**WD repeat domain 81 (WDR81), Sus scrofa [M3VHA7]**

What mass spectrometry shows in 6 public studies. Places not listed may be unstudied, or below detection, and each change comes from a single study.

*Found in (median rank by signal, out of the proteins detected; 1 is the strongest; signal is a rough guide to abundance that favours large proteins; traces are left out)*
* lung — #1400 of 2800 (2 studies, 470 to 2400)
* anterior pituitary cells — #3400 of 6400 (1 study)
* lung — #3500 of 6100 (1 study)
* pancreas — #4300 of 6900 (1 study)
* pancreatic ductal organoids — #5100 of 8300 (1 study)